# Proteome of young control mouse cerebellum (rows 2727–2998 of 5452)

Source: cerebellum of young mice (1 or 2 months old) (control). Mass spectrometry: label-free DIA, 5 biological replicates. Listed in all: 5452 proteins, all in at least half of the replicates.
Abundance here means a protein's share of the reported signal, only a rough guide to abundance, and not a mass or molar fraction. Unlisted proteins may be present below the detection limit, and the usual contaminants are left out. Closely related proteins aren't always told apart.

| Symbol | Accession | Protein | Abundance (ppm) |
| --- | --- | --- | --- |
| Hsd17b10 | O08756 | 3-hydroxyacyl-CoA dehydrogenase type-2 | 31 |
| Uck1 | P52623 | Uridine-cytidine kinase 1 | 31 |
| Ces1c | P23953 | Carboxylesterase 1C | 31 |
| Supt6h | Q62383 | Transcription elongation factor SPT6 | 31 |
| Snrpg | P62309 | Small nuclear ribonucleoprotein G | 31 |
| Ubxn1 | Q922Y1 | UBX domain-containing protein 1 | 31 |
| Eps15 | P42567 | Epidermal growth factor receptor substrate 15 | 31 |
| Qrich1 | Q3UA37 | Transcriptional regulator QRICH1 | 31 |
| Macrod2 | Q3UYG8 | ADP-ribose glycohydrolase MACROD2 | 31 |
| Naprt | Q8CC86 | Nicotinate phosphoribosyltransferase | 31 |
| Tceal3 | Q8R0A5 | Transcription elongation factor A protein-like 3 | 31 |
| Pgs1 | Q8BHF7 | CDP-diacylglycerol--glycerol-3-phosphate 3-phosphatidyltransferase, mitochondrial | 31 |
| Ralyl | Q8BTF8 | RNA-binding Raly-like protein | 31 |
| L2hgdh | Q91YP0 | L-2-hydroxyglutarate dehydrogenase, mitochondrial | 31 |
| Elac2 | Q80Y81 | Zinc phosphodiesterase ELAC protein 2 | 31 |
| Sec24a | Q3U2P1 | Protein transport protein Sec24A | 31 |
| Asap2 | Q7SIG6 | Arf-GAP with SH3 domain, ANK repeat and PH domain-containing protein 2 | 31 |
| Gramd1b | Q80TI0 | Protein Aster-B | 31 |
| Gtf3c2 | Q8BL74 | General transcription factor 3C polypeptide 2 | 31 |
| Kcnt1 | Q6ZPR4 | Potassium channel subfamily T member 1 | 31 |
| Cacybp | Q9CXW3 | Calcyclin-binding protein | 31 |
| Plppr4 | Q7TME0 | Phospholipid phosphatase-related protein type 4 | 31 |
| Rab33a | P97950 | Ras-related protein Rab-33A | 31 |
| Capg | P24452 | Macrophage-capping protein | 31 |
| Acot1/Acot3 | O55137 | Acyl-coenzyme A thioesterase 1 | 31 |
| Hmgb3 | O54879 | High mobility group protein B3 | 31 |
| Tspyl4 | Q8VD63 | Testis-specific Y-encoded-like protein 4 | 31 |
| Vps26c | O35075 | Vacuolar protein sorting-associated protein 26C | 31 |
| Lnpep | Q8C129 | Leucyl-cystinyl aminopeptidase | 31 |
| Rp2 | Q9EPK2 | Protein XRP2 | 31 |
| Mtcl1 | Q3UHU5 | Microtubule cross-linking factor 1 | 31 |
| Frrs1l | B1AXV0 | DOMON domain-containing protein FRRS1L | 31 |
| Rab4b | Q91ZR1 | Ras-related protein Rab-4B | 31 |
| Ptprm | P28828 | Receptor-type tyrosine-protein phosphatase mu | 31 |
| Plekhb1 | Q9QYE9 | Pleckstrin homology domain-containing family B member 1 | 31 |
| Trpc3 | Q9QZC1 | Short transient receptor potential channel 3 | 31 |
| Get1 | Q8K0D7 | Guided entry of tail-anchored proteins factor 1 | 31 |
| Cnot2 | Q8C5L3 | CCR4-NOT transcription complex subunit 2 | 30 |
| Atg2b | Q80XK6 | Autophagy-related protein 2 homolog B | 30 |
| Ubxn4 | Q8VCH8 | UBX domain-containing protein 4 | 30 |
| Rad23a | P54726 | UV excision repair protein RAD23 homolog A | 30 |
| Abca2 | P41234 | ATP-binding cassette sub-family A member 2 | 30 |
| Ampd3 | O08739 | AMP deaminase 3 | 30 |
| Smcr8 | Q3UMB5 | Guanine nucleotide exchange protein SMCR8 | 30 |
| Chd2 | E9PZM4 | Chromodomain-helicase-DNA-binding protein 2 | 30 |
| Msrb2 | Q78J03 | Methionine-R-sulfoxide reductase B2, mitochondrial | 30 |
| Coq6 | Q8R1S0 | Ubiquinone biosynthesis monooxygenase COQ6, mitochondrial | 30 |
| Pum1 | Q80U78 | Pumilio homolog 1 | 30 |
| Efhc2 | Q9D485 | EF-hand domain-containing family member C2 | 30 |
| Sv2c | Q69ZS6 | Synaptic vesicle glycoprotein 2C | 30 |
| Pelo | Q80X73 | Protein pelota homolog | 30 |
| Camlg | P49070 | Guided entry of tail-anchored proteins factor CAMLG | 30 |
| Mrps22 | Q9CXW2 | Small ribosomal subunit protein mS22 | 30 |
| Tmem35a | Q9D328 | Novel acetylcholine receptor chaperone | 30 |
| Nsun2 | Q1HFZ0 | RNA cytosine C(5)-methyltransferase NSUN2 | 30 |
| Ufc1 | Q9CR09 | Ubiquitin-fold modifier-conjugating enzyme 1 | 30 |
| Ubp1 | Q811S7 | Upstream-binding protein 1 | 30 |
| Birc6 | O88738 | Dual E2 ubiquitin-conjugating enzyme/E3 ubiquitin-protein ligase BIRC6 | 30 |
| Csk | P41241 | Tyrosine-protein kinase CSK | 30 |
| Gys1 | Q9Z1E4 | Glycogen [starch] synthase, muscle | 30 |
| Usp4 | P35123 | Ubiquitin carboxyl-terminal hydrolase 4 | 30 |
| Lcp1 | Q61233 | Plastin-2 | 30 |
| Igbp1 | Q61249 | Immunoglobulin-binding protein 1 | 30 |
| Tmem63b | Q3TWI9 | Mechanosensitive cation channel TMEM63B | 30 |
| Tmem43 | Q9DBS1 | Transmembrane protein 43 | 30 |
| Gns | Q8BFR4 | N-acetylglucosamine-6-sulfatase | 30 |
| Igf2r | Q07113 | Cation-independent mannose-6-phosphate receptor | 30 |
| Daam1 | Q8BPM0 | Disheveled-associated activator of morphogenesis 1 | 30 |
| Abhd3 | Q91ZH7 | Phospholipase ABHD3 | 30 |
| Pcyt1a | P49586 | Choline-phosphate cytidylyltransferase A | 30 |
| Nqo1 | Q64669 | NAD(P)H dehydrogenase [quinone] 1 | 30 |
| Mrps27 | Q8BK72 | Small ribosomal subunit protein mS27 | 30 |
| Lama4 | P97927 | Laminin subunit alpha-4 | 30 |
| Diaph1 | O08808 | Protein diaphanous homolog 1 | 30 |
| Acsl1 | P41216 | Long-chain-fatty-acid--CoA ligase 1 | 30 |
| Nfyc | P70353 | Nuclear transcription factor Y subunit gamma | 30 |
| Psmb2 | Q9R1P3 | Proteasome subunit beta type-2 | 30 |
| Msra | Q9D6Y7 | Mitochondrial peptide methionine sulfoxide reductase | 30 |
| Nudcd1 | Q6PIP5 | NudC domain-containing protein 1 | 30 |
| Cad | B2RQC6 | Multifunctional protein CAD | 30 |
| Itga1 | Q3V3R4 | Integrin alpha-1 | 30 |
| Stat1 | P42225 | Signal transducer and activator of transcription 1 | 30 |
| Cux1 | P53564 | Homeobox protein cut-like 1 | 30 |
| Ube3c | Q80U95 | Ubiquitin-protein ligase E3C | 30 |
| Scoc | Q78YZ6 | Short coiled-coil protein | 30 |
| Trappc13 | Q3TIR1 | Trafficking protein particle complex subunit 13 | 30 |
| Mrps10 | Q80ZK0 | Small ribosomal subunit protein uS10m | 30 |
| Cdk5 | P49615 | Cyclin-dependent kinase 5 | 30 |
| Mat2b | Q99LB6 | Methionine adenosyltransferase 2 subunit beta | 30 |
| Rprd2 | Q6NXI6 | Regulation of nuclear pre-mRNA domain-containing protein 2 | 30 |
| Lurap1 | Q9D6I9 | Leucine rich adaptor protein 1 | 30 |
| Snrnp40 | Q6PE01 | U5 small nuclear ribonucleoprotein 40 kDa protein | 30 |
| Ppp1r3f | Q9JIG4 | Protein phosphatase 1 regulatory subunit 3F | 30 |
| Ccdc6 | D3YZP9 | Coiled-coil domain-containing protein 6 | 29 |
| Glb1 | P23780 | Beta-galactosidase | 29 |
| Kif3a | P28741 | Kinesin-like protein KIF3A | 29 |
| Nemf | Q8CCP0 | Ribosome quality control complex subunit NEMF | 29 |
| Stim2 | P83093 | Stromal interaction molecule 2 | 29 |
| Creld1 | Q91XD7 | Protein disulfide isomerase Creld1 | 29 |
| Plekhf1 | Q3TB82 | Pleckstrin homology domain-containing family F member 1 | 29 |
| Rab39b | Q8BHC1 | Ras-related protein Rab-39B | 29 |
| Adcy8 | P97490 | Adenylate cyclase type 8 | 29 |
| Katnal1 | Q8K0T4 | Katanin p60 ATPase-containing subunit A-like 1 | 29 |
| Clpb | Q60649 | Mitochondrial disaggregase | 29 |
| Mlec | Q6ZQI3 | Malectin | 29 |
| Rnf214 | Q8BFU3 | RING finger protein 214 | 29 |
| S100a11 | P50543 | Protein S100-A11 | 29 |
| Mrps34 | Q9JIK9 | Small ribosomal subunit protein mS34 | 29 |
| Mtmr6 | Q8VE11 | Phosphatidylinositol-3,5-bisphosphate 3-phosphatase MTMR6 | 29 |
| Col1a2 | Q01149 | Collagen alpha-2(I) chain | 29 |
| Plch2 | A2AP18 | 1-phosphatidylinositol 4,5-bisphosphate phosphodiesterase eta-2 | 29 |
| Terf2ip | Q91VL8 | Telomeric repeat-binding factor 2-interacting protein 1 | 29 |
| Trappc14 | Q3UTZ3 | Trafficking protein particle complex subunit 14 | 29 |
| Ryr1 | E9PZQ0 | Ryanodine receptor 1 | 29 |
| Plrg1 | Q922V4 | Pleiotropic regulator 1 | 29 |
| C2cd2l | Q80X80 | Phospholipid transfer protein C2CD2L | 29 |
| Pard6a | Q9Z101 | Partitioning defective 6 homolog alpha | 29 |
| Cpsf1 | Q9EPU4 | Cleavage and polyadenylation specificity factor subunit 1 | 29 |
| Exoc7 | O35250 | Exocyst complex component 7 | 29 |
| Mark3 | Q03141 | MAP/microtubule affinity-regulating kinase 3 | 29 |
| Nudt16 | Q6P3D0 | U8 snoRNA-decapping enzyme | 29 |
| Plcg1 | Q62077 | 1-phosphatidylinositol 4,5-bisphosphate phosphodiesterase gamma-1 | 29 |
| Efnb2 | P52800 | Ephrin-B2 | 29 |
| Hecw2 | Q6I6G8 | E3 ubiquitin-protein ligase HECW2 | 29 |
| Ppp1r17 | Q9Z2E4 | Protein phosphatase 1 regulatory subunit 17 | 29 |
| Wdfy3 | Q6VNB8 | WD repeat and FYVE domain-containing protein 3 | 29 |
| A2m | Q6GQT1 | Alpha-2-macroglobulin-P | 29 |
| Nudt16l1 | Q8VHN8 | Tudor-interacting repair regulator protein | 29 |
| Ankrd28 | Q505D1 | Serine/threonine-protein phosphatase 6 regulatory ankyrin repeat subunit A | 29 |
| Dync1li2 | Q6PDL0 | Cytoplasmic dynein 1 light intermediate chain 2 | 29 |
| Dnajb4 | Q9D832 | DnaJ homolog subfamily B member 4 | 29 |
| Aqr | Q8CFQ3 | RNA helicase aquarius | 29 |
| Psmb3 | Q9R1P1 | Proteasome subunit beta type-3 | 29 |
| Baz1b | Q9Z277 | Tyrosine-protein kinase BAZ1B | 29 |
| Mob1b/Mob1a | Q8BPB0 | MOB kinase activator 1B | 29 |
| B3gat3 | P58158 | Galactosylgalactosylxylosylprotein 3-beta-glucuronosyltransferase 3 | 29 |
| Tubgcp3 | P58854 | Gamma-tubulin complex component 3 | 29 |
| Usp24 | B1AY13 | Ubiquitin carboxyl-terminal hydrolase 24 | 29 |
| Mcrip1 | Q3UGS4 | Mapk-regulated corepressor-interacting protein 1 | 29 |
| Vps18 | Q8R307 | Vacuolar protein sorting-associated protein 18 homolog | 29 |
| Pex5 | O09012 | Peroxisomal targeting signal 1 receptor | 28 |
| Csnk1d | Q9DC28 | Casein kinase I isoform delta | 28 |
| Rbfox2 | Q8BP71 | RNA binding protein fox-1 homolog 2 | 28 |
| Adcy9 | P51830 | Adenylate cyclase type 9 | 28 |
| Grin2c | Q01098 | Glutamate receptor ionotropic, NMDA 2C | 28 |
| Eif4g2 | Q62448 | Eukaryotic translation initiation factor 4 gamma 2 | 28 |
| Akt1 | P31750 | RAC-alpha serine/threonine-protein kinase | 28 |
| Prkar1b | P12849 | cAMP-dependent protein kinase type I-beta regulatory subunit | 28 |
| Ccdc22 | Q9JIG7 | Coiled-coil domain-containing protein 22 | 28 |
| Adcy5 | P84309 | Adenylate cyclase type 5 | 28 |
| Rab24 | P35290 | Ras-related protein Rab-24 | 28 |
| Smap2 | Q7TN29 | Stromal membrane-associated protein 2 | 28 |
| Urod | P70697 | Uroporphyrinogen decarboxylase | 28 |
| Sh3bgrl | Q9JJU8 | Adapter Sh3bgrl | 28 |
| Rab22a | P35285 | Ras-related protein Rab-22A | 28 |
| Clpx | Q9JHS4 | ATP-dependent clpX-like chaperone, mitochondrial | 28 |
| Camsap2 | Q8C1B1 | Calmodulin-regulated spectrin-associated protein 2 | 28 |
| Fn3k | Q9ER35 | Fructosamine-3-kinase | 28 |
| Zc3h4 | Q6ZPZ3 | Zinc finger CCCH domain-containing protein 4 | 28 |
| Abhd6 | Q8R2Y0 | Monoacylglycerol lipase ABHD6 | 28 |
| Map1lc3b | Q9CQV6 | Microtubule-associated protein 1 light chain 3 beta | 28 |
| Mrpl55 | Q9CZ83 | Large ribosomal subunit protein mL55 | 28 |
| Lsm14a | Q8K2F8 | Protein LSM14 homolog A | 28 |
| Ntrk2 | P15209 | BDNF/NT-3 growth factors receptor | 28 |
| Hspa2 | P17156 | Heat shock-related 70 kDa protein 2 | 28 |
| Vamp8 | O70404 | Vesicle-associated membrane protein 8 | 28 |
| Ranbp9 | P69566 | Ran-binding protein 9 | 28 |
| Spon1 | Q8VCC9 | Spondin-1 | 28 |
| Ccdc88a | Q5SNZ0 | Girdin | 28 |
| Tle5 | P63002 | TLE family member 5 | 28 |
| Cnnm3 | Q32NY4 | Metal transporter CNNM3 | 28 |
| Tinagl1 | Q99JR5 | Tubulointerstitial nephritis antigen-like | 28 |
| Pin4 | Q9CWW6 | Peptidyl-prolyl cis-trans isomerase NIMA-interacting 4 | 28 |
| Nlgn1 | Q99K10 | Neuroligin-1 | 28 |
| Ptk2 | P34152 | Focal adhesion kinase 1 | 28 |
| Nub1 | P54729 | NEDD8 ultimate buster 1 | 28 |
| Atp2c1 | Q80XR2 | Calcium-transporting ATPase type 2C member 1 | 28 |
| Dag1 | Q62165 | Dystroglycan 1 | 28 |
| Atp6ap1 | Q9R1Q9 | V-type proton ATPase subunit S1 | 28 |
| Arl15 | Q8BGR6 | ADP-ribosylation factor-like protein 15 | 28 |
| Rpl29 | P47915 | Large ribosomal subunit protein eL29 | 28 |
| Cops7a | Q9CZ04 | COP9 signalosome complex subunit 7a | 28 |
| Elp4 | Q9ER73 | Elongator complex protein 4 | 28 |
| Snap23 | O09044 | Synaptosomal-associated protein 23 | 28 |
| Slc39a7 | Q31125 | Zinc transporter SLC39A7 | 28 |
| Dmwd | Q08274 | Dystrophia myotonica WD repeat-containing protein | 28 |
| Gpkow | Q56A08 | G-patch domain and KOW motifs-containing protein | 28 |
| Luzp2 | Q8BGY3 | Leucine zipper protein 2 | 28 |
| Umps | P13439 | Uridine 5'-monophosphate synthase | 28 |
| Desi1 | Q9CQT7 | Desumoylating isopeptidase 1 | 28 |
| Ndufb5 | Q9CQH3 | NADH dehydrogenase [ubiquinone] 1 beta subcomplex subunit 5, mitochondrial | 28 |
| Rbm39 | Q8VH51 | RNA-binding protein 39 | 27 |
| Ssrp1 | Q08943 | FACT complex subunit SSRP1 | 27 |
| Nhsl2 | B1AXH1 | NHS-like protein 2 | 27 |
| Ephx2 | P34914 | Bifunctional epoxide hydrolase 2 | 27 |
| Sema4b | Q62179 | Semaphorin-4B | 27 |
| Lims1 | Q99JW4 | LIM and senescent cell antigen-like-containing domain protein 1 | 27 |
| Mbnl2 | Q8C181 | Muscleblind-like protein 2 | 27 |
| Scfd1 | Q8BRF7 | Sec1 family domain-containing protein 1 | 27 |
| Cog5 | Q8C0L8 | Conserved oligomeric Golgi complex subunit 5 | 27 |
| Hectd1 | Q69ZR2 | E3 ubiquitin-protein ligase HECTD1 | 27 |
| Reps1 | O54916 | RalBP1-associated Eps domain-containing protein 1 | 27 |
| Ring1 | O35730 | E3 ubiquitin-protein ligase RING1 | 27 |
| Stx5 | Q8K1E0 | Syntaxin-5 | 27 |
| Me2 | Q99KE1 | NAD-dependent malic enzyme, mitochondrial | 27 |
| Stoml2 | Q99JB2 | Stomatin-like protein 2, mitochondrial | 27 |
| Dusp3 | Q9D7X3 | Dual specificity protein phosphatase 3 | 27 |
| Coq7 | P97478 | NADPH-dependent 3-demethoxyubiquinone 3-hydroxylase, mitochondrial | 27 |
| Thsd7a | Q69ZU6 | Thrombospondin type-1 domain-containing protein 7A | 27 |
| Impdh1 | P50096 | Inosine-5'-monophosphate dehydrogenase 1 | 27 |
| Cdk19 | Q8BWD8 | Cyclin-dependent kinase 19 | 27 |
| Uqcc2 | Q9CQY6 | Ubiquinol-cytochrome c reductase complex assembly factor 2 | 27 |
| Cog7 | Q3UM29 | Conserved oligomeric Golgi complex subunit 7 | 27 |
| Ndufaf4 | Q9D1H6 | NADH dehydrogenase [ubiquinone] 1 alpha subcomplex assembly factor 4 | 27 |
| Acsl3 | Q9CZW4 | Fatty acid CoA ligase Acsl3 | 27 |
| Pkn1 | P70268 | Serine/threonine-protein kinase N1 | 27 |
| Kif3b | Q61771 | Kinesin-like protein KIF3B | 27 |
| Zmat2 | Q9CPW7 | Zinc finger matrin-type protein 2 | 27 |
| Prkca | P20444 | Protein kinase C alpha type | 27 |
| Vgf | Q0VGU4 | Neurosecretory protein VGF | 27 |
| Thrsp | Q62264 | Thyroid hormone-inducible hepatic protein | 27 |
| Tcof1 | O08784 | Treacle protein | 27 |
| Gid8 | Q9D7M1 | Glucose-induced degradation protein 8 homolog | 27 |
| Znf326 | O88291 | DBIRD complex subunit ZNF326 | 27 |
| Mark1 | Q8VHJ5 | Serine/threonine-protein kinase MARK1 | 27 |
| Pitpnc1 | Q8K4R4 | Cytoplasmic phosphatidylinositol transfer protein 1 | 27 |
| Babam2 | Q8K3W0 | BRISC and BRCA1-A complex member 2 | 27 |
| Mark2 | Q05512 | Serine/threonine-protein kinase MARK2 | 27 |
| Mccc2 | Q3ULD5 | Methylcrotonoyl-CoA carboxylase beta chain, mitochondrial | 27 |
| Myorg | Q69ZQ1 | Myogenesis-regulating glycosidase | 27 |
| Sephs2 | P97364 | Selenide, water dikinase 2 | 27 |
| Etnppl | Q8BWU8 | Ethanolamine-phosphate phospho-lyase | 27 |
| Clasp1 | Q80TV8 | CLIP-associating protein 1 | 27 |
| Cp | Q61147 | Ceruloplasmin | 27 |
| Actl6a | Q9Z2N8 | Actin-like protein 6A | 27 |
| Scrn3 | Q3TMH2 | Secernin-3 | 27 |
| Spock1 | Q62288 | Testican-1 | 27 |
| Rgs6 | Q9Z2H2 | Regulator of G-protein signaling 6 | 27 |
| Wars2 | Q9CYK1 | Tryptophan--tRNA ligase, mitochondrial | 27 |
| Mrfap1 | Q9CQL7 | MORF4 family-associated protein 1 | 27 |
| Dcakd | Q8BHC4 | Dephospho-CoA kinase domain-containing protein | 27 |
| Hid1 | Q8R1F6 | Protein HID1 | 27 |
| Kcnab1 | P63143 | Voltage-gated potassium channel subunit beta-1 | 27 |
| Sult4a1 | P63046 | Sulfotransferase 4A1 | 27 |
| Stim1 | P70302 | Stromal interaction molecule 1 | 27 |
| Pitpnm2 | Q6ZPQ6 | Membrane-associated phosphatidylinositol transfer protein 2 | 26 |
| Shank3 | Q4ACU6 | SH3 and multiple ankyrin repeat domains protein 3 | 26 |
| Znf512 | Q69Z99 | Zinc finger protein 512 | 26 |
| Mpp7 | Q8BVD5 | MAGUK p55 subfamily member 7 | 26 |
| Slc25a51 | Q5HZI9 | Mitochondrial nicotinamide adenine dinucleotide transporter SLC25A51 | 26 |
| Aaas | P58742 | Aladin | 26 |
| Ppp6r2 | Q8R3Q2 | Serine/threonine-protein phosphatase 6 regulatory subunit 2 | 26 |
| Wipf2 | Q6PEV3 | WAS/WASL-interacting protein family member 2 | 26 |
| Ggct | Q9D7X8 | Gamma-glutamylcyclotransferase | 26 |
| Ago1 | Q8CJG1 | Protein argonaute-1 | 26 |
| Itm2c | Q91VK4 | Integral membrane protein 2C | 26 |
| Txndc15 | Q6P6J9 | Thioredoxin domain-containing protein 15 | 26 |
| Lama1 | P19137 | Laminin subunit alpha-1 | 26 |
| Iws1 | Q8C1D8 | Protein IWS1 homolog | 26 |
| Sqstm1 | Q64337 | Sequestosome-1 | 26 |
| Znf219 | Q6IQX8 | Zinc finger protein 219 | 26 |
| Ankrd13a | Q80UP5 | Ankyrin repeat domain-containing protein 13A | 26 |
| Gipc1 | Q9Z0G0 | PDZ domain-containing protein GIPC1 | 26 |
| Memo1 | Q91VH6 | Protein MEMO1 | 26 |
| Ndufaf2 | Q59J78 | NADH dehydrogenase [ubiquinone] 1 alpha subcomplex assembly factor 2 | 26 |
| Ppm1e | Q80TL0 | Protein phosphatase 1E | 26 |
| Mrpl37 | Q921S7 | Large ribosomal subunit protein mL37 | 26 |
| Cxxc1 | Q9CWW7 | CXXC-type zinc finger protein 1 | 26 |
| Timm44 | O35857 | Mitochondrial import inner membrane translocase subunit TIM44 | 26 |
| Mtus2 | Q3UHD3 | Microtubule-associated tumor suppressor candidate 2 homolog | 26 |
| Mpdz | Q8VBX6 | Multiple PDZ domain protein | 26 |
| Mybbp1a | Q7TPV4 | Myb-binding protein 1A | 26 |